== Mycobacterium tuberculosis Phospholipase C C (plcC) [P9WIB1] ==

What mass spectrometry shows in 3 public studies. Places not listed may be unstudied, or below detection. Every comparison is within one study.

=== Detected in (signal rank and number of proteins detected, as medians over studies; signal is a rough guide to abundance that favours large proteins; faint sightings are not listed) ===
- cultured cells; rank 1300 of 2000 (1 study)

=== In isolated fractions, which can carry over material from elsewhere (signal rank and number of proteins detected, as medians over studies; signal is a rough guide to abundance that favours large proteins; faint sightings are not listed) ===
- cultured cells, culture medium; rank 170 of 730 (1 study)

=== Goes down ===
- acid stress pH 4.5 vs pH 6.5 [cell lysate of Mycobacterium tuberculosis clinical isolate S169 cultures]: 4.1x (n=3)